== FADS6, Fatty acid desaturase 6, Sus scrofa ==

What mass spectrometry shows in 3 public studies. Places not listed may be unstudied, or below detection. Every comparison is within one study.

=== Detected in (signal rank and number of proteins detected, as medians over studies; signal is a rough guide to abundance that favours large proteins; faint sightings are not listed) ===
  liver — rank 1400 of 5600 (1 study)
  granulosa cells — rank 1800 of 3100 (1 study)
  pancreatic ductal organoids — rank 3600 of 8300 (1 study)